GLO1 Glycolate oxidase 1, Oryza sativa

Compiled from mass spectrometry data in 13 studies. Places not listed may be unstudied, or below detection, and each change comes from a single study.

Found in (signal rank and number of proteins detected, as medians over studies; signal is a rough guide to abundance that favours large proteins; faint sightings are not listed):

  leaf — #78 of 4500 (8 studies, middle half 40 to 160)
  seedling — #120 of 4200 (1 study)
  shoot — #170 of 4300 (1 study)
  shoot (Oryza sativa with Rhizoctonia solani) — #200 of 4300 (1 study)
  leaf (Oryza sativa with Schizotetranychus oryzae) — #89 of 510 (1 study)
  leaf (Oryza sativa with Magnaporthe oryzae) — #650 of 2300 (1 study)
  seed — #1200 of 6000 (1 study)
  anther — #640 of 1600 (1 study)

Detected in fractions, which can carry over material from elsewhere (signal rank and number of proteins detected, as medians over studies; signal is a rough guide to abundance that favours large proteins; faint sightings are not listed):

  chloroplasts, membranes — #76 of 440 (1 study)
  leaf, plasma membrane — #410 of 2000 (1 study)
  shoot, extracellular vesicles — #650 of 3900 (1 study)
  shoot, extracellular vesicles (Oryza sativa with Rhizoctonia solani) — #760 of 3300 (1 study)

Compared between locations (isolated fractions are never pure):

  seed vs leaf — Oryza sativa — 6-fold lower (n=3)